**LOC101267841 (Peptidase S9 prolyl oligopeptidase catalytic domain-containing protein), Solanum lycopersicum**

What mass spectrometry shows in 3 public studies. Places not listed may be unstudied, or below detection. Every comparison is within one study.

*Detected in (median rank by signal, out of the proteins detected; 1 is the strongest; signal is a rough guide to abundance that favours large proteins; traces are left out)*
- leaf	#610 of 2100 (1 study)
- stamen	#1200 of 2100 (1 study)

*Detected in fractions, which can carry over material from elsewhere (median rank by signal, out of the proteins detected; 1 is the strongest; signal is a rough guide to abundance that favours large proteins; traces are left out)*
- phloem exudate	#360 of 1900 (1 study)